# Rattus norvegicus Intercellular adhesion molecule 5 (Icam5)

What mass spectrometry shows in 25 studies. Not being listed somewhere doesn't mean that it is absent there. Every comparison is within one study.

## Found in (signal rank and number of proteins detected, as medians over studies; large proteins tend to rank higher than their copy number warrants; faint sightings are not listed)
* frontal cortex	no. 390 of 5800 (2 studies, 180 to 600)
* hippocampus	no. 340 of 4200 (10 studies, middle half 280 to 380)
* medial prefrontal cortex	no. 380 of 4500 (1 study)
* nucleus accumbens	no. 440 of 5900 (2 studies, 330 to 560)
* medial amygdala	no. 430 of 4500 (1 study)
* neocortex	no. 440 of 3300 (1 study)
* visual cortex	no. 410 of 1900 (1 study)
* cerebral cortex	no. 710 of 3900 (1 study)
* brain	no. 1200 of 3600 (4 studies, 250 to 1500)

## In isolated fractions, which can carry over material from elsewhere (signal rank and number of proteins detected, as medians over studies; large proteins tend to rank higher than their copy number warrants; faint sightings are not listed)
* cortical neurons, cell surface	no. 22 of 830 (1 study)
* hippocampus, synaptosomes	no. 180 of 2100 (1 study)
* hippocampus, synaptoneurosomes	no. 240 of 3800 (1 study)
* frontal cortex, synaptosomes	no. 450 of 6700 (1 study)
* striatum, membranes	no. 400 of 2400 (1 study)

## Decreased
* NHE6 knockout vs wild type, in hippocampus of 8.5-month-old male rats: 1.4× (n=7)

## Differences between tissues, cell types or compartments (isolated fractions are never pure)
* synaptic vesicle fraction vs synaptosome fraction, in Rattus norvegicus brain: 4.9× lower (n=3)